# Sus scrofa XP_020942313 – phosphomannomutase 2 isoform X1

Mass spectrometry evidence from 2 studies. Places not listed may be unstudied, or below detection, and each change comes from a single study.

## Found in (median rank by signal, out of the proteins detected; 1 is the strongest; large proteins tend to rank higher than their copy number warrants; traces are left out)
  adenohypophysis	rank 1400 of 2600 (1 study)
  liver	rank 1100 of 1500 (1 study)

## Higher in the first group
  adenohypophysis of 6-month-old pigs | GHR knockout vs wild type | 2.1× (n=4)